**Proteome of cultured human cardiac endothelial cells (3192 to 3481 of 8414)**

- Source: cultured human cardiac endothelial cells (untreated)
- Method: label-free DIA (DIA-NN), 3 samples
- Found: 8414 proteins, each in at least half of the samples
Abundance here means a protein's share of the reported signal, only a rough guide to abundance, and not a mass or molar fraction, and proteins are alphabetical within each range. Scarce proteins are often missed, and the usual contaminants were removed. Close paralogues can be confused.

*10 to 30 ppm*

| gene | protein id |
| --- | --- |
| AARSD1 | Q9BTE6 |
| ACAP2 | Q15057 |
| ACOT1 | Q86TX2 |
| ACOX3 | O15254 |
| ADO | Q96SZ5 |
| AHCYL2 | Q96HN2 |
| AK9 | Q5TCS8 |
| AKAP9 | Q99996 |
| ALDOC | P09972 |
| AP1G2 | O75843 |
| AP1S2 | P56377 |
| APIP | Q96GX9 |
| APOL2 | Q9BQE5 |
| ARHGEF10 | O15013 |
| ARID4B | Q4LE39 |
| ARL6IP4 | Q66PJ3 |
| ARMC9 | Q7Z3E5 |
| ARVCF | O00192 |
| ATG5 | Q9H1Y0 |
| ATXN7L3B | Q96GX2 |
| AUP1 | Q9Y679 |
| B4GALT1 | P15291 |
| BABAM1 | Q9NWV8 |
| BAZ1B | Q9UIG0 |
| BCCIP | Q9P287 |
| BIN3 | Q9NQY0 |
| BRD4 | O60885 |
| BUD31 | P41223 |
| CBX5 | P45973 |
| CCDC71 | Q8IV32 |
| CCND1 | P24385 |
| CCNYL1 | Q8N7R7 |
| CD2BP2 | O95400 |
| CD99L2 | Q8TCZ2 |
| CDC27 | P30260 |
| CDC42BPA | Q5VT25 |
| CDH2 | P19022 |
| CDK4 | P11802 |
| CEBPZ | Q03701 |
| CFDP1 | Q9UEE9 |
| CLASP1 | Q7Z460 |
| CLUH | O75153 |
| CNOT9 | Q92600 |
| COA6 | Q5JTJ3 |
| COG1 | Q8WTW3 |
| COG2 | Q14746 |
| COMMD5 | Q9GZQ3 |
| COMMD7 | Q86VX2 |
| CPSF1 | Q10570 |
| CSTF1 | Q05048 |
| CUL4A | Q13619 |
| DCAF7 | P61962 |
| DCAF8 | Q5TAQ9 |
| DCTD | P32321 |
| DCUN1D3 | Q8IWE4 |
| DCXR | Q7Z4W1 |
| DDX24 | Q9GZR7 |
| DDX56 | Q9NY93 |
| DECR2 | Q9NUI1 |
| DEGS1 | O15121 |
| DHX37 | Q8IY37 |
| DHX8 | Q14562 |
| DIP2A | Q14689 |
| DIS3 | Q9Y2L1 |
| DIS3L2 | Q8IYB7 |
| DLGAP4 | Q9Y2H0 |
| DNMBP | Q6XZF7 |
| DPM3 | Q9P2X0 |
| ECSCR | Q19T08 |
| EHD3 | Q9NZN3 |
| EML1 | O00423 |
| EPB41 | P11171 |
| EPB41L1 | Q9H4G0 |
| EXOSC3 | Q9NQT5 |
| EXOSC4 | Q9NPD3 |
| EXOSC8 | Q96B26 |
| EXOSC9 | Q06265 |
| F13A1 | P00488 |
| FBXO7 | Q9Y3I1 |
| FKBP15 | Q5T1M5 |
| FKBP1B | P68106 |
| FLRT2 | O43155 |
| FOXK1 | P85037 |
| FXN | Q16595 |
| GBP1 | P32455 |
| GEMIN5 | Q8TEQ6 |
| GHITM | Q9H3K2 |
| GID8 | Q9NWU2 |
| GIMAP5 | Q96F15 |
| GIT2 | Q14161 |
| GJA1 | P17302 |
| GLYR1 | Q49A26 |
| GPD1L | Q8N335 |
| GRAMD1C | Q8IYS0 |
| GSK3A | P49840 |
| GSTM1 | P09488 |
| GTF2F1 | P35269 |
| GUF1 | Q8N442 |
| HAT1 | O14929 |
| HDDC3 | Q8N4P3 |
| HDHD2 | Q9H0R4 |
| HSD17B8 | Q92506 |
| HSPA2 | P54652 |
| HTATIP2 | Q9BUP3 |
| IKBKG | Q9Y6K9 |
| INPP1 | P49441 |
| IREB2 | P48200 |
| IRF3 | Q14653 |
| KIAA2013 | Q8IYS2 |
| KIF1C | O43896 |
| KRR1 | Q13601 |
| LARP4 | Q71RC2 |
| LARP4B | Q92615 |
| LAS1L | Q9Y4W2 |
| LIMK1 | P53667 |
| LIN7A/LIN7C | O14910 |
| LRCH3 | Q96II8 |
| LRRFIP2 | Q9Y608 |
| LSM5 | Q9Y4Y9 |
| LTBP2 | Q14767 |
| LUC7L | Q9NQ29 |
| MAK16 | Q9BXY0 |
| MANSC1 | Q9H8J5 |
| MAP2K4 | P45985 |
| MAPK9 | P45984 |
| METTL1 | Q9UBP6 |
| MFSD1 | Q9H3U5 |
| MGARP | Q8TDB4 |
| MINK1 | Q8N4C8 |
| MKRN2 | Q9H000 |
| MMGT1 | Q8N4V1 |
| MMUT | P22033 |
| MOB2 | Q70IA6 |
| MPC2 | O95563 |
| MRC2 | Q9UBG0 |
| MRM3 | Q9HC36 |
| MROH1 | Q8NDA8 |
| MRPL14 | Q6P1L8 |
| MRPL18 | Q9H0U6 |
| MRPL24 | Q96A35 |
| MRPL28 | Q13084 |
| MRPL44 | Q9H9J2 |
| MRPL49 | Q13405 |
| MRPL9 | Q9BYD2 |
| MRPS24 | Q96EL2 |
| MRPS27 | Q92552 |
| MRPS30 | Q9NP92 |
| MRRF | Q96E11 |
| MSI2 | Q96DH6 |
| MT-ND4 | P03905 |
| MT-ND5 | P03915 |
| MX1 | P20591 |
| MXRA7 | P84157 |
| MYD88 | Q99836 |
| MYO1F/MYO1E | O00160 |
| MYZAP | P0CAP1 |
| NAA25 | Q14CX7 |
| NAPRT | Q6XQN6 |
| NDST1 | P52848 |
| NDUFA3 | O95167 |
| NDUFAF4 | Q9P032 |
| NDUFB5 | O43674 |
| NECAP1 | Q8NC96 |
| NFKB1 | P19838 |
| NMD3 | Q96D46 |
| NMRAL1 | Q9HBL8 |
| NMRK1 | Q9NWW6 |
| NMT2 | O60551 |
| NOTCH1 | P46531 |
| NQO2 | P16083 |
| NR2F1/NR2F2 | P10589 |
| NRCAM | Q92823 |
| NTPCR | Q9BSD7 |
| NUDCD2 | Q8WVJ2 |
| NUDT14 | O95848 |
| NUFIP2 | Q7Z417 |
| NUP35 | Q8NFH5 |
| OPA3 | Q9H6K4 |
| OPTN | Q96CV9 |
| OSTM1 | Q86WC4 |
| OXA1L | Q15070 |
| PAAF1 | Q9BRP4 |
| PALS2 | Q9NZW5 |
| PAM16 | Q9Y3D7 |
| PAXX | Q9BUH6 |
| PDCL | Q13371 |
| PDE2A | O00408 |
| PHLDB1 | Q86UU1 |
| PI4KA | P42356 |
| PIP4K2A | P48426 |
| PITHD1 | Q9GZP4 |
| PLCG2 | P16885 |
| POGLUT2 | Q6UW63 |
| POGLUT3 | Q7Z4H8 |
| POLR1C | O15160 |
| POLR2H | P52434 |
| POP1 | Q99575 |
| POTEKP | Q9BYX7 |
| PPM1A | P35813 |
| PPP1R8 | Q12972 |
| PPP6R2 | O75170 |
| PPT2 | Q9UMR5 |
| PRP4K | Q13523 |
| PRPF38B | Q5VTL8 |
| PSMG2 | Q969U7 |
| PTDSS1 | P48651 |
| PUS7 | Q96PZ0 |
| RAB29 | O14966 |
| RAB9A | P51151 |
| RABAC1 | Q9UI14 |
| RABEP2 | Q9H5N1 |
| RABL3 | Q5HYI8 |
| RABL6 | Q3YEC7 |
| RBFOX2 | O43251 |
| RCL1 | Q9Y2P8 |
| REPS1 | Q96D71 |
| RFT1 | Q96AA3 |
| RGL2 | O15211 |
| RIGI | O95786 |
| RIT1 | Q92963 |
| ROBO4 | Q8WZ75 |
| RPF2 | Q9H7B2 |
| RPIA | P49247 |
| RPL7L1 | Q6DKI1 |
| RPRD1B | Q9NQG5 |
| RPS6KA3 | P51812 |
| RPS6KB1 | P23443 |
| RRP36 | Q96EU6 |
| SAP30BP | Q9UHR5 |
| SDF2 | Q99470 |
| SDHC | Q99643 |
| SENP3 | Q9H4L4 |
| SETD3 | Q86TU7 |
| SETD7 | Q8WTS6 |
| SHFL | Q9NUL5 |
| SIN3A | Q96ST3 |
| SLAIN2 | Q9P270 |
| SLC52A2 | Q9HAB3 |
| SMARCC2 | Q8TAQ2 |
| SMARCD2 | Q92925 |
| SMNDC1 | O75940 |
| SNRNP27 | Q8WVK2 |
| SNX17 | Q15036 |
| SPG21 | Q9NZD8 |
| SSU72 | Q9NP77 |
| STAT6 | P42226 |
| STK25 | O00506 |
| STK38 | Q15208 |
| STRN4 | Q9NRL3 |
| SUPV3L1 | Q8IYB8 |
| SVIP | Q8NHG7 |
| SYNE1 | Q8NF91 |
| SYNJ2 | O15056 |
| TBC1D4 | O60343 |
| TBCE | Q15813 |
| TBCEL | Q5QJ74 |
| TBK1 | Q9UHD2 |
| TGFB1I1 | O43294 |
| THOC1 | Q96FV9 |
| TMEM179B | Q7Z7N9 |
| TMEM65 | Q6PI78 |
| TMX2 | Q9Y320 |
| TOR1AIP2 | Q8NFQ8 |
| TRIM3 | O75382 |
| TRIM47 | Q96LD4 |
| TRIP13 | Q15645 |
| TRRAP | Q9Y4A5 |
| TSC2 | P49815 |
| TSPAN15 | O95858 |
| TTC38 | Q5R3I4 |
| TUBGCP2 | Q9BSJ2 |
| UBAP1 | Q9NZ09 |
| UBE2D2 | P62837 |
| UBE2O | Q9C0C9 |
| UBE2Q1 | Q7Z7E8 |
| UBL4A | P11441 |
| UBXN7 | O94888 |
| UNC119 | Q13432 |
| USP15 | Q9Y4E8 |
| VPS39 | Q96JC1 |
| VPS53 | Q5VIR6 |
| VPS8 | Q8N3P4 |
| WDR12 | Q9GZL7 |
| WDR36 | Q8NI36 |
| WDR43 | Q15061 |
| WIPF2 | Q8TF74 |
| XPO5 | Q9HAV4 |
| YTHDF3 | Q7Z739 |
| ZC3H14 | Q6PJT7 |
| ZNF318 | Q5VUA4 |